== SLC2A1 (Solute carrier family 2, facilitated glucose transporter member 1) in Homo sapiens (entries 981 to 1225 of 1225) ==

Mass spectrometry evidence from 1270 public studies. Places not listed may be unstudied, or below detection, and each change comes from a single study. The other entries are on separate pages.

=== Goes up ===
- laser-microdissected inner epidermis (excluding stratum corneum) of human skin biopsies | lesional vs non-lesional skin of psoriasis patients | 1.7x (n=8)
- laser-microdissected inner epidermis (excluding stratum corneum) of human skin biopsies | lesional psoriasis skin vs healthy control skin | 2x (n=8)
- human induced pluripotent stem cells differentiated into keratinocytes in culture | day 17 of differentiation vs day 0 | 3.4x (n=5)
- human K029A melanoma cells | chronic BRAF-inhibitor resistant vs parental, both DMSO-treated | 8.4x (n=3)
- human K562 cells with SNORD98 gene inactivated | PMA vs untreated, in SNORD98-inactivated cells | 2.2x (n=4)
- human K562 cells with SNORD91A gene inactivated | PMA vs untreated, in SNORD91A-inactivated cells | 2.4x (n=4)
- human K562 cells | HSP90beta knockout vs empty vector | 2x (n=5)
- lysosomes isolated by Lyso-IP from human K562 CRISPRi cells (total lysosomal extract) | MYLIP knockdown vs non-targeting control | 1.4x (n=3)
- lysosomes isolated by Lyso-IP from human K562 CRISPRi cells (total lysosomal extract) | ATP6V1E1 knockdown vs non-targeting control | 2.3x (n=3)
- human K562 chronic myeloid leukemia cells and their imatinib-resistant derivative ImR | imatinib vs untreated in K562 | 1.4x (n=4)
- human K562 cells stably transduced with a lentiviral vector | LIN28A overexpression vs empty vector | 1.5x (n=3)
- human KGN granulosa tumor cells | PUM2 siRNA vs non-targeting siRNA | 1.8x (n=3)
- iPSC-derived kidney organoids at day 20 of differentiation | hypoxia (1% O2, 48 h) vs normoxia at day 20 | 8.2x (n=4)
- iPSC-derived kidney organoids at day 25 of differentiation | hypoxia (1% O2, 48 h) then 5-day normoxic recovery vs normoxia at day 25 | 1.6x (n=4)
- human LNCaP prostate cancer cells vs human RWPE-1 benign prostate epithelial cells | LNCaP prostate cancer cells vs benign RWPE-1 cells, both in MEM | 2.2x (n=3)
- human LNCaP cells grown in charcoal-stripped serum medium | 10 nM R1881 vs ethanol vehicle | 2.2x (n=3)
- human LUHMES cells differentiated towards neurons in culture | day 15 of differentiation vs day 0, wild type | 3.4x (n=3)
- membrane proteins from human lung adenocarcinoma cell lines | CL1-5 cell line vs CL1-0 cell line | 5.3x (n=3)
- early-stage non-small cell lung cancer tumours | squamous cell carcinoma vs adenocarcinoma | 2.1x (n=32)
- primary non-small cell lung tumours from patients | squamous cell carcinoma vs adenocarcinoma | 5.7x (n=24)
- human LX-2 hepatic stellate cell line lysates | TGF-β1 vs untreated | 2x (n=6)
- human MCF-7 breast cancer cells FACS-sorted from 3D spheroids | co-culture with neural progenitor cells vs spheroids alone | 1.3x (n=4)
- serum-free culture medium of human MDA-MB-231 breast cancer cells | palbociclib (7 days) vs DMSO | 1.8x (n=3)
- human MDA-MB-231 breast cancer cells vs human MCF-10A breast epithelial cells | MDA-MB-231 triple-negative breast cancer cells vs non-tumorigenic MCF-10A cells | 6.1x (n=9)
- human MDA-MB-231 breast cancer cells | WEHI-092 (6 h) vs DMSO | 1.5x (n=5)
- human MDA-MB-231 triple-negative breast cancer cells | radioresistant vs parental (radiosensitive) | 1.5x (n=3)
- human MO3.13 oligodendroglial cell line | PMA (96 h) vs untreated | 1.6x (n=3)
- human MO3.13 oligodendroglial cell line | PMA vs untreated | 2.6x (n=3)
- human monocyte-derived macrophages | metformin vs no metformin, both with IFN-gamma | 10x (n=8)
- primary human myotubes differentiated in culture from skeletal muscle myoblasts in serum-free medium | IGF1 supplementation vs none, day 8 of differentiation | 1.8x (n=4)
- human NCI-H1975 lung carcinoma cells | TGF-beta (24 h) vs unstimulated | 1.9x (n=3)
- formalin-fixed paraffin-embedded pancreas tissue from people | pancreatoblastoma vs normal | 7x (n=9)
- formalin-fixed paraffin-embedded pancreas tissue from people | pancreatic ductal adenocarcinoma vs normal | 9.8x (n=9)
- formalin-fixed paraffin-embedded pancreas tissue from people | pancreatoblastoma vs acinar cell carcinoma | 4.6x (n=10)
- pancreatic cells differentiated in vitro from human embryonic stem cell line HUES8 | day 59 duct-like organoids vs day 13 pancreatic progenitors | 1.4x (n=3)
- primary proximal tubular epithelial cells cultured from human kidney | hypoxia (1% O2, 24 h) vs normoxia (20% O2, 24 h) | 1.5x (n=3)
- human RD-ES Ewing sarcoma cells with doxycycline-inducible EWSR1-FLI1 shRNA | doxycycline-induced EWSR1-FLI1 knockdown vs untreated | 1.7x (n=3)
- human erythrocytes isolated from peripheral blood vs human circulating reticulocytes isolated from peripheral blood | erythrocytes vs circulating reticulocytes | 1.5x (n=4)
- human ReNcell neural stem cells differentiated into neurons | day 18 vs day 0 of neuronal induction, 3D culture | 2.3x (n=2)
- human RWPE-1 benign prostate epithelial cells | KSFM vs MEM culture medium in RWPE-1 cells | 1.7x (n=3)
- in vitro differentiated human SGBS adipocytes | 10 µM TBBPA vs DMSO (8 days) | 2x (n=4)
- human SK-HEP-1 hepatocellular carcinoma cells | 3D culture vs 2D culture | 3.9x (n=4)
- full-thickness skin biopsies from leg wounds of healthy older adults | 2 days after wounding vs 1 day after wounding | 4.3x (n=14)
- full-thickness skin biopsies from leg wounds of healthy older adults | 7 days after wounding vs 1 day after wounding | 3.5x (n=14)
- sonicate fluid from arthroplasty components removed at revision surgery from people | periprosthetic joint infection vs non-infectious arthroplasty failure | 1.9x (n=24)
- postoperative abdominal drain fluid from patients after pancreatic surgery | postoperative leakage vs no leakage, day 1 after surgery | 2x (n=14)
- human SW1222 colorectal cancer cells | hypoxia vs normoxia, both at pH 7.4 | 2.7x (n=3)
- human SW1222 colorectal cancer cells | hypoxia vs normoxia, both at pH 6.4 | 5.5x (n=3)
- PMA-differentiated human THP-1 macrophages | MVA infection (12 h) vs mock-infected (12 h) | 1.8x (n=2)
- small extracellular vesicles from human triple-negative breast cancer cells | chloroquine vs untreated | 1.5x (n=3)
- small extracellular vesicles from human triple-negative breast cancer cells | chloroquine vs untreated, both in MAP1LC3B knockout | 1.8x (n=2)
- tissue-engineered human veins | reconditioning with whole blood vs decellularized | 3.5x (n=15)

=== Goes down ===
- human A673 Ewing sarcoma cells | 3D culture vs 2D adherent culture, control shGFP cells | 1.7x (n=3)
- adrenal gland tissue from children | adrenocortical tumour vs normal adrenal tissue | 2.2x (n=32)
- human ASC/TERT1 adipose-derived mesenchymal stem cells carrying an empty vector | osteogenic induction for 14 days vs growth medium (day 0), mock control cells | 1.8x (n=3)
- human ASC/TERT1 adipose-derived mesenchymal stem cells carrying a control shRNA vector | osteogenic induction for 14 days vs growth medium (day 0), control shRNA cells | 4x (n=3)
- primary human brain astrocytes cultured from healthy cortical tissue | SARS-CoV-2 infection vs mock | 1.6x (n=3)
- primary human brain astrocytes cultured from healthy cortical tissue | HIV-1 and SARS-CoV-2 co-infection vs mock | 1.8x (n=3)
- surgically resected breast tissue from patients with triple-negative breast cancer | triple-negative breast tumor vs matched adjacent non-tumor tissue | 3.1x (n=9)
- human BT-549 breast cancer cells vs human MCF-10A breast epithelial cells | BT-549 triple-negative breast cancer cells vs non-tumorigenic MCF-10A cells | 3.3x (n=9)
- engineered cardiac microtissues from human embryonic stem cell-derived cardiomyocytes and fibroblasts | hESC-macrophage engraftment vs no macrophages, day 3 | 2.1x (n=7)
- brain microvessels isolated from post-mortem human cortex | development group (neonates and infants) vs children and adults | 1.8x (n=10)
- human cerebral organoids derived from stem cells | day 43 vs day 0 of differentiation | 1.5x (n=4)
- human cerebral organoids derived from stem cells | day 70 vs day 0 of differentiation | 2.1x (n=4)
- human cerebral organoids derived from stem cells | day 120 vs day 0 of differentiation | 2.4x (n=4)
- cortical neurons differentiated from human induced pluripotent stem cells vs neural progenitor cells differentiated from human induced pluripotent stem cells | neurons vs neural progenitor cells | 3.3x (n=6)
- 10-week cortical organoids differentiated from human induced pluripotent stem cells vs human induced pluripotent stem cells (UCLiOO017-A-1 line) | cortical organoids (IDMA medium) vs undifferentiated iPSCs | 6.9x (n=3)
- 10-week cortical organoids differentiated from human induced pluripotent stem cells vs human induced pluripotent stem cells (UCLiOO017-A-1 line) | cortical organoids (BrainPhys medium) vs undifferentiated iPSCs | 5.5x (n=3)
- cultured human cells | covalent PIN1 inhibitor CL41 vs DMSO | 1.3x (n=2)
- cultured human cells | covalent PIN1 inhibitor CL71 vs DMSO | 1.4x (n=2)
- human neural stem cells differentiated in culture for 14 days vs human neural stem cells in culture | 14 days of differentiation (PBS) vs undifferentiated | 2.5x (n=3)
- human EW-22 Ewing sarcoma cells with doxycycline-inducible EWSR1-FLI1 shRNA | doxycycline-induced EWSR1-FLI1 knockdown vs untreated | 1.6x (n=3)
- patient-derived GNS166 glioma stem cells | 5 µM DDI199 (48 h) vs untreated | 1.9x (n=3)
- human HaCaT keratinocyte cells transduced with lentiviral shRNA | filaggrin shRNA knockdown vs scrambled shRNA control | 1.9x (n=4)
- human HCT116 colorectal cancer cells | BRG1 knockout after 8 months vs early time point | 1.5x (n=2)
- human HEK293T cells | chronic heat stress 39 °C for 4 days vs 37 °C, Hsp90β knockout | 2x (n=3)
- human HEK293T cells | cysteine-free vs cysteine-containing medium, LRRC58 siRNA | 2.1x (n=3)
- hepatic progenitor cells (day 9 of differentiation) derived from human embryonic stem cells | HNF4A DNA-binding domain deletion vs wild type, at day 9 | 4.4x (n=4)
- hepatic progenitor cells (day 9 of differentiation) derived from human embryonic stem cells | HNF4A SUMO consensus motif mutant (K365R, D367A) vs wild type, at day 9 | 2.9x (n=4)
- human embryonic stem cell-derived skeletal muscle myotubes (GENEA016 line) differentiated in culture | testosterone, follistatin and myokine cocktail combined vs untreated | 2.4x (n=3)
- human embryonic stem cell-derived skeletal muscle myotubes (GENEA016 line) differentiated in culture | follistatin vs untreated | 1.8x (n=3)
- human HFF-1 foreskin fibroblasts | HCMV infection (72 h) vs mock, in ZAP knockout cells | 1.6x (n=4)
- human hTERT RPE-1 retinal pigment epithelial cells | ionizing radiation-induced senescence vs proliferating cells | 1.6x (n=4)
- human Huh7 cells | 10 µM DUBTAC A1 (48 h) vs DMSO | 1.9x (n=3)
- induced hepatocytes differentiated from human iPSCs in culture vs human induced pluripotent stem cells | induced hepatocytes vs iPSCs, both control | 2.4x (n=5)
- human hiPSC-derived Ngn2-induced neurons vs human hiPSCs | Ngn2-induced neurons (18 days) vs hiPSCs | 6.7x (n=2)
- human iPSC-derived NGN2-induced glutamatergic neurons | differentiation time point 10 vs time point 1 | 5.2x (n=2)
- H9 human embryonic stem cells differentiating into induced neurons by NGN2 induction | day 1 vs day 0 of neuronal differentiation | 1.5x (n=2)
- H9 human embryonic stem cells differentiating into induced neurons by NGN2 induction | day 2 vs day 0 of neuronal differentiation | 2.1x (n=2)
- H9 human embryonic stem cells differentiating into induced neurons by NGN2 induction | day 4 vs day 0 of neuronal differentiation | 12x (n=2)
- H9 human embryonic stem cells differentiating into induced neurons by NGN2 induction | day 6 vs day 0 of neuronal differentiation | 14x (n=2); this study has 4 more such comparisons
- human iPSC-derived NGN2-induced glial-free excitatory neurons (igNeurons) differentiated from iPSCs | 9 days of differentiation vs undifferentiated iPSCs | 1.8x (n=3)
- human iPSC-derived NGN2-induced glial-free excitatory neurons (igNeurons) differentiated from iPSCs | day 40 neurons vs undifferentiated iPSCs | 4x (n=3)
- human iPSC-derived cells carrying doxycycline-inducible NGN2, cultured feeder-free | day 7 of neuronal induction vs undifferentiated iPSCs | 2.5x (n=3)
- human iPSC-derived cells carrying doxycycline-inducible NGN2, cultured feeder-free | day 14 of neuronal induction vs undifferentiated iPSCs | 1.6x (n=3)
- human iPSC-derived cardiomyocytes | day 60 vs day 5 of maturation, cTnC D65A mutant | 3.3x (n=3)
- human iPSC-derived endothelial cells vs human induced pluripotent stem cells | iPSC-derived endothelial cells (day 21) vs undifferentiated iPSCs | 3.6x (n=3)
- human induced pluripotent stem cells differentiated into keratinocytes in culture | passage 0 vs day 17 of differentiation | 2x (n=5)
- human KOLF2.1J iPSCs differentiated into neurons in culture | day 10 of neuronal differentiation vs undifferentiated iPSCs | 1.7x (n=5)
- human KOLF2.1J iPSCs differentiated into neurons in culture | day 14 of neuronal differentiation vs undifferentiated iPSCs | 1.9x (n=5)
- human KOLF2.1J iPSCs differentiated into neurons in culture | day 21 of neuronal differentiation vs undifferentiated iPSCs | 1.7x (n=5)
- human NGN3-inducible iPSC-derived neurons (NGN3m line) differentiated in culture | day 5 vs day 0 of doxycycline-induced NGN3 differentiation | 1.8x (n=3)
- human iPSC-derived (KOLF2.1J) neurons differentiated for 21 days | HSV-1 (MOI 1, 5 days) vs mock infection | 1.6x (n=3)
- human Ff-I01 iPSCs differentiated into hepatocyte-like cells in 2D culture | day 7 of differentiation vs day 0 iPSCs | 2.6x (n=3)
- human Ff-I01 iPSCs differentiated into hepatocyte-like cells in 2D culture | day 9 of differentiation vs day 0 iPSCs | 3.4x (n=3)
- human Ff-I01 iPSCs differentiated into hepatocyte-like cells in 2D culture | day 11 of differentiation vs day 0 iPSCs | 4.1x (n=3)
- human Ff-I01 iPSCs differentiated into hepatocyte-like cells in 2D culture | day 13 of differentiation vs day 0 iPSCs | 3x (n=3)
- human Ff-I01 iPSCs differentiated into hepatocyte-like cells in 2D culture | day 21 of differentiation vs day 0 iPSCs | 2.6x (n=3)
- human jejunal enteroids derived from adult stem cells | apical-out suspension culture vs Matrigel culture, both in differentiation medium for 6 days | 1.7x (n=4)
- kidney organoids differentiated from human induced pluripotent stem cells | day 34 vs day 22 of differentiation | 1.7x (n=3)
- immortalized human KM155C25 skeletal muscle satellite cells | differentiation day 3 (72 h) vs proliferating myoblasts (day -1) | 1.5x (n=3)
- immortalized human KM155C25 skeletal muscle satellite cells | differentiation day 4 (96 h) vs proliferating myoblasts (day -1) | 1.5x (n=3)
- formalin-fixed paraffin-embedded non-small cell lung cancer tissue | lung adenocarcinoma vs squamous cell carcinoma | 3x (n=14)
- human MCF7 breast cancer cells | long-term estrogen-deprived (LTED) vs parental, both serum-starved and unstimulated | 3.5x (n=3)
- human MCF7 breast cancer cells | tamoxifen-resistant (TAMR) vs parental, both serum-starved and unstimulated | 3.3x (n=3)
- human MCF7 breast cancer cells | long-term estrogen-deprived (LTED) cells in their own estrogen-free medium vs parental cells in normal medium | 2.8x (n=3)
- human MCF7 breast cancer cells | tamoxifen-resistant (TAMR) cells with 4-hydroxytamoxifen vs parental cells in normal medium | 3.2x (n=3)
- human MCF7 breast cancer cells | long-term estrogen deprivation vs parental regular medium | 2.4x (n=3)
- human MOLM-14 acute myeloid leukemia cells | 100 nM crenolanib vs DMSO control | 1.5x (n=3)
- extracellular vesicles secreted by human MOLM-14 acute myeloid leukemia cells | 100 nM crenolanib vs DMSO control | 1.7x (n=3)
- extracellular vesicles secreted by human MOLM-14 acute myeloid leukemia cells | 10 nM crenolanib plus 50 nM HPI-1 vs DMSO control | 1.7x (n=3)
- human MRC-5 lung fibroblast cells | baicalein vs control, both stimulated with TGF-β1 | 4.7x (n=3)
- conditioned medium of term human placental explants | SiO2 nanoparticles (25 µg/mL, 48 h) vs untreated | quantified only in untreated (n=4)
- conditioned medium of term human placental explants | TiO2 nanoparticles (25 µg/mL, 48 h) vs untreated | quantified only in untreated (n=4)
- neurons differentiated from human pluripotent stem cells | fragile X syndrome vs control | 2x (n=4)
- human induced pluripotent stem cell-derived retinal pigment epithelium monolayers | 12 h after enzymatic dissociation vs undissociated monolayer | 1.6x (n=3)
- human induced pluripotent stem cell-derived retinal pigment epithelium monolayers | 48 h after enzymatic dissociation vs undissociated monolayer | 2x (n=3)
- human RPE1 cells arrested in G1 with palbociclib | palbociclib alone (enlarged) vs palbociclib plus Torin1 for 6 days | 1.7x (n=3)
- in vitro differentiated human SGBS adipocytes | rosiglitazone vs DMSO (4 days) | 1.9x (n=4)
- in vitro differentiated human SGBS adipocytes | 10 µM TBBPS vs DMSO (4 days) | 1.7x (n=4)
- in vitro differentiated human SGBS adipocytes | 10 µM TCBPS vs DMSO (4 days) | 1.5x (n=4)
- human SH-SY5Y neuroblastoma cells | retinoic acid (7 days) vs vehicle | 2.2x (n=3)
- human SH-SY5Y neuroblastoma cells | differentiated vs undifferentiated, wild type | 3.3x (n=3)
- human SH-SY5Y neuroblastoma cells | retinoic acid then retinoic acid plus TPA in 10% FBS for 6 days vs undifferentiated | 1.9x (n=3)
- human SH-SY5Y neuroblastoma cells | retinoic acid then retinoic acid plus TPA in 3% FBS for 6 days vs undifferentiated | 1.7x (n=3)
- human SH-SY5Y neuroblastoma cells | differentiation for 10 days vs undifferentiated, wild type | 1.6x (n=3)
- human SK-MEL-2 melanoma cells | CDS2 knockout vs control sgRNA | 1.5x (n=4)
- human SK-N-BE2 neuroblastoma cells | VZV infection (22 h) vs uninfected | 1.7x (n=4)
- human SK-N-BE2 neuroblastoma cells | VZV infection (30 h) vs uninfected | 1.8x (n=4)
- human SKOV3 ovarian cancer cells | PIK3R2 siRNA vs nonspecific siRNA | 1.6x (n=3)
- human SW620 colorectal adenocarcinoma cells vs human SW480 colorectal adenocarcinoma cells | SW620 vs SW480 cells | 1.5x (n=3)
- intact dorsal forebrain-enriched telencephalic organoids grown from human H9 embryonic stem cells | day 60 vs day 40 | 1.6x (n=3)
- human THP-1 monocytic cells | 40 nM bis-HTE-dd-cGAMP for 18 h vs untreated | 1.7x (n=4)
- PMA-differentiated human THP-1 macrophages vs human THP-1 cells | PMA-differentiated M0 macrophages vs undifferentiated THP-1 monocytes | 2.1x (n=3)
- human naive pluripotent stem cells differentiated in 2D culture toward trophectoderm | 2% DMSO vs N2B27 medium without DMSO | 1.7x
- human U251 glioblastoma cells | 10 µM L41 (72 h) vs untreated | 2x (n=3)
- primary human umbilical vein endothelial cells (HUVEC) cultured in vitro | 1 mM glyoxal (48 h) vs untreated | 1.7x (n=4)
- human UM-Chor1 chordoma cells expressing Cas9 | TBXT-inhibiting DARPin D4 vs control DARPin E3_5, both with non-targeting sgRNA | 1.7x (n=3)
- human UM-Chor1 chordoma cells expressing Cas9 | TBXT-inhibiting DARPin D4 vs control DARPin E3_5, both with IGFBP3 knockout | 1.9x (n=3)
- human WI-38 fibroblasts made senescent by etoposide treatment | RAD23B siRNA vs non-targeting control siRNA, in etoposide-induced senescent cells | 1.8x (n=4)
- human WI-38 fibroblasts replicatively senescent at population doubling level 68 | RAD23B siRNA vs non-targeting control siRNA, in replicatively senescent cells | 1.5x (n=4)

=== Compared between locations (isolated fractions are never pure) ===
- Homo sapiens | embryonal carcinoma cells vs foreskin fibroblasts | 9.5x higher (n=3)
- Homo sapiens | primary adipocytes vs stromal vascular fraction | 17x lower (n=7)
- Homo sapiens ascites | EV-rich SEC fraction vs bulk protein SEC fraction | 94x higher (n=12)
- Homo sapiens | blood outgrowth endothelial cells vs umbilical vein endothelial cells, both untreated | 3.3x higher (n=3)
- archival FFPE triple-negative breast cancer tissue, laser-microdissected cellular neighborhoods | immune-enriched vs tumor-enriched cellular neighborhood | 3.3x higher (n=4)
- Homo sapiens cardiac progenitor cells extracellular vesicles | P1 subpopulation vs unfractionated bulk sEVs | 2.7x higher (n=4)
- small extracellular vesicles from human cardiac progenitor cell cultures, SEC-separated | P1 vs P2 subpopulation | 2.7x higher (n=4)
- Homo sapiens CD4+ T cells | membrane/organelle fraction vs cytosol, resting cells | 2.5x higher (n=3)
- Homo sapiens | artery vs adjacent parenchyma, non-demented control | 7.6x higher (n=4)
- cortical brain tissue of healthy adult humans | isolated cerebral vessels vs bulk cortical tissue | 43x higher (n=4)
- Homo sapiens cultured cells | nucleus vs cytoplasm in mock-infected cells | 2x higher (n=4)
- Homo sapiens | cultured fibroblasts vs cultured keratinocytes | 3.1x lower (n=5)
- conditioned medium of human DiFi colorectal cancer cells | supermeres vs extracellular vesicle pellet, 2D culture | quantified only in EV pellet 2D (n=3)
- conditioned medium of human DiFi colorectal cancer cells | supermeres vs extracellular vesicle pellet, 3D culture | quantified only in EV pellet 3D (n=3)
- conditioned medium of human DiFi colorectal cancer cells grown in a 3D hollow-fiber bioreactor | non-vesicular fraction vs small EVs | 7.8x lower (n=4)
- Homo sapiens | embryonic stem cells vs foreskin fibroblasts | 4.1x higher (n=3)
- Homo sapiens | fibroblasts vs embryonic stem cells | 7.1x lower (n=3)
- laser-capture microdissected formalin-fixed lung tissue from humans | fibroblastic foci vs IPF alveoli | 7.3x lower (n=12)
- Homo sapiens | fibroblasts vs iPSCs | 2.8x lower (n=3)
- Homo sapiens foreskin fibroblasts | nuclear vs cytoplasmic fraction, mock-infected | 4.3x higher (n=3)
- FFPE IDH-wild-type glioblastoma tissue sections | red HAVOC partition vs bulk section | 1.9x lower (n=3)
- Homo sapiens HBMEC/ciB cells | plasma membrane vs crude membrane in HBMEC/ciB cells | 1.8x higher (n=3)
- Homo sapiens plasma membrane | HBMEC/ciB vs hCMEC/D3 plasma membrane | 5.4x lower (n=3)
- Homo sapiens hCMEC/D3 cells | plasma membrane vs crude membrane in hCMEC/D3 cells | 2x higher (n=3)
- Homo sapiens | immortalized HCMEC/D3 cells vs primary HBMVEC | 2.5x higher (n=3)
- Homo sapiens | HCT116 vs HCT15 cells, both with BSA vehicle | 1.6x higher (n=6)
- human HEK293T cells expressing cleavable epitope-tagged SEC61b | microsomes vs cell lysate | 1.6x higher (n=3)
- Homo sapiens | hepatic stellate cells vs hepatocytes | quantified only in Stellate cells (n=3)
- Homo sapiens | HepG2 cells vs PH5CH hepatocytes | 9.3x higher (n=3)
- Homo sapiens | HLE cells vs PH5CH hepatocytes | 3.7x lower (n=3)
- Homo sapiens | HUVECs vs iPSCs | 27x lower (n=3)
- Homo sapiens | hiPS cells vs HEK293 cells, both carrying inducible KRAB-dCas9 | 6.6x higher (n=3)
- extracellular vesicles from conditioned medium of human Jurkat cells | 30,000 g pellet vs 10,000 g pellet | 1.9x higher (n=3)
- extracellular vesicles from conditioned medium of human Jurkat cells | 100,000 g pellet vs 10,000 g pellet | 2.2x higher (n=3)
- Homo sapiens | KURAMOCHI vs OVSAHO cells | 2.2x higher (n=6)
- Homo sapiens | KURAMOCHI vs NIHOVCAR3 cells | 2.7x higher (n=6)
- Homo sapiens | KURAMOCHI vs CAOV3 cells | 1.8x lower (n=6)
- Homo sapiens extracellular vesicles | MDA-MB-453 exosomes vs MCF7 exosomes | 5.9x lower (n=4)
- human neural stem cells | nucleus vs whole cell input | 1.7x higher (n=4)
- human neural stem cells | nucleus vs cytosol | 2.7x higher (n=4)
- Homo sapiens | hSYN1::dTomato+ neurons vs SOX2::EGFP+ progenitors at day 40 | 4.7x lower (n=3)
- Homo sapiens | hSYN1::dTomato+ neurons vs SOX2::EGFP+ progenitors at day 60 | 1.4x lower (n=3)
- Homo sapiens | hSYN1::dTomato+ neurons vs SOX2::EGFP+ progenitors at day 90 | 2.5x lower (n=3)
- Homo sapiens | hSYN1::dTomato+ neurons vs SOX2::EGFP+ progenitors at day 120 | 1.7x lower (n=3)
- Homo sapiens | islets vs exocrine tissue, non-pregnant | 1.9x higher (n=6)
- Homo sapiens | red blood cells vs dermal interstitial fluid | quantified only in red blood cells (n=5)
- Homo sapiens | RKO cells vs iPSCs | 2.3x lower (n=3)
- Homo sapiens cell surface | RS4;11 B-ALL cells vs EBV B lymphoblastoid cells | 6.7x lower (n=3)
- Homo sapiens | SCC-25 cells vs HSC-6 cells | 1.6x higher (n=3)
- Homo sapiens | skull vs vertebra | 1.9x higher (n=15)
- human SW480 colorectal cancer cells | small extracellular vesicles vs cell lysate | 170x higher (n=3)
- human SW480 colorectal cancer cells | large extracellular vesicles vs cell lysate | 160x higher (n=3)
- human SW480 colorectal cancer cells | small membrane-bound remnants vs cell lysate | 57x higher (n=3)
- human SW620 colorectal cancer cells | small extracellular vesicles vs cell lysate | 34x higher (n=3)
- human SW620 colorectal cancer cells | large extracellular vesicles vs cell lysate | 29x higher (n=3)
- human SW620 colorectal cancer cells | small membrane-bound remnants vs cell lysate | 11x higher (n=3)
- Homo sapiens trophectoderm stem cells | extruded nanovesicles vs whole cell lysate | 3.6x higher (n=5)
- Homo sapiens trophectoderm stem cells | extracellular vesicles vs whole cell lysate | 15x higher (n=6)
- Homo sapiens | visceral vs subcutaneous adipose tissue | 1.6x lower (n=32)
- Homo sapiens | whole adipose tissue vs stromal vascular fraction | 3.4x lower (n=7)

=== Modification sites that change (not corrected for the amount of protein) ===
- K245 ubiquitination (GlyGly-lysine) (P11166): human meningeal cells derived from primary cells, cultured in vitro | TRAF7 knockdown vs GFP shRNA control | 3.1x higher (n=3)
- K245 ubiquitination (diGly remnant on lysine) (P11166): human SH-SY5Y cells | CCNF knockout vs wild type | 1.5x higher (n=4)
- S226 phosphorylation (P11166): human Jurkat T cells | activation for 15 min vs unstimulated | 3.5x higher (n=3)
- S226 phosphorylation (P11166): human Jurkat T cells | activation for 6 h vs unstimulated | 3.5x higher (n=3)
- S465 phosphorylation (P11166): human DLD-1 cells | 10% serum (10 min) vs untreated | 1.6x higher (n=4)
- S465 phosphorylation (P11166): human HCT116 cells | Salmonella infection (30 min) vs uninfected | 2.4x higher (n=3)
- S465 phosphorylation (P11166): human HCT116 cells | Salmonella infection (2 h) vs uninfected | 1.9x higher (n=3)
- S465 phosphorylation (P11166): human retinal pigment epithelial cells | USP7 inhibitor (2 h) vs untreated | 1.5x higher (n=3)
- S465 phosphorylation (P11166): human retinal pigment epithelial cells | USP7 inhibitor (4 h) vs untreated | 1.9x higher (n=2)
- S465 phosphorylation (P11166): human retinal pigment epithelial cells | okadaic acid vs untreated | 2.7x higher (n=3)
- S465 phosphorylation (P11166): human RPE-1 retinal pigment epithelial cells | DYRK1A(WT)-SFB overexpression vs parental | 1.6x higher (n=4)
- S465 phosphorylation (P11166): human RPE-1 retinal pigment epithelial cells | kinase-dead DYRK1A(K188R)-SFB vs wild-type DYRK1A-SFB overexpression | 2x lower (n=4)
- S473 phosphorylation (P11166): human retinal pigment epithelial cells | USP7 inhibitor (2 h) vs untreated | 1.4x higher (n=3)
- S473 phosphorylation (P11166): human retinal pigment epithelial cells | USP7 inhibitor (4 h) vs untreated | 1.5x higher (n=2)
- S473 phosphorylation (P11166): human retinal pigment epithelial cells | okadaic acid vs untreated | 1.4x higher (n=3)
- S475 phosphorylation (P11166): human pluripotent stem cells differentiating into cerebral organoids | 4 days vs 0 min of differentiation | 3.4x higher (n=4)
- S475 phosphorylation (P11166): human pluripotent stem cells differentiating into cerebral organoids | 8 days vs 0 min of differentiation | 2.2x higher (n=4)
- S490 phosphorylation (P11166): FACS-sorted erythroid cells from in vitro differentiation of human CD34+ hematopoietic stem and progenitor cells | orthochromatic stage vs polychromatophilic stage | 6.9x higher (n=4)
- S490 phosphorylation (P11166): human retinal pigment epithelial cells | USP7 inhibitor (2 h) vs untreated | 1.7x higher (n=3)
- S490 phosphorylation (P11166): human retinal pigment epithelial cells | okadaic acid vs untreated | 1.9x higher (n=3)
- S490 phosphorylation (P11166): human RPE-1 retinal pigment epithelial cells | kinase-dead DYRK1A(K188R)-SFB vs wild-type DYRK1A-SFB overexpression | 1.4x lower (n=4)
- S490 phosphorylation (P11166): human pluripotent stem cells differentiating into cerebral organoids | 4 days vs 0 min of differentiation | 1.6x higher (n=4)
- S490 phosphorylation (P11166): human U937 cells (control clones) | TNF (3 h) vs DMSO vehicle | 3.1x higher (n=7)
- T234 phosphorylation (P11166): human cardiac myocytes (HCM) in culture | 10% serum (10 min) vs untreated | 9x higher (n=4)
- T234 phosphorylation (P11166): FACS-sorted erythroid cells from in vitro differentiation of human CD34+ hematopoietic stem and progenitor cells | orthochromatic stage vs polychromatophilic stage | 5.2x higher (n=4)
- T234 phosphorylation (P11166): human retinal pigment epithelial cells | USP7 inhibitor (2 h) vs untreated | 1.8x higher (n=3)
- T234 phosphorylation (P11166): human retinal pigment epithelial cells | USP7 inhibitor (4 h) vs untreated | 2.7x higher (n=2)
- T234 phosphorylation (P11166): human SW-480 colorectal adenocarcinoma cells | LB-100 (4 µM, 12 h) vs untreated | 1.9x higher (n=4)
- T238 phosphorylation (P11166): human SW-480 colorectal adenocarcinoma cells | LB-100 (4 µM, 12 h) vs untreated | 1.6x higher (n=4)
- T478 phosphorylation (P11166): human NCI-H358 lung cancer cells | MRTX1257 (72 h) vs DMSO | 1.5x lower (n=4)
- T478 phosphorylation (P11166): human retinal pigment epithelial cells | USP7 inhibitor (2 h) vs untreated | 1.6x higher (n=3)
- T478 phosphorylation (P11166): human retinal pigment epithelial cells | USP7 inhibitor (4 h) vs untreated | 1.6x higher (n=2)
- T478 phosphorylation (P11166): human pluripotent stem cells differentiating into cerebral organoids | 4 days vs 0 min of differentiation | 2x higher (n=4)
- T478 phosphorylation (P11166): human pluripotent stem cells differentiating into cerebral organoids | 8 days vs 0 min of differentiation | 1.5x higher (n=4)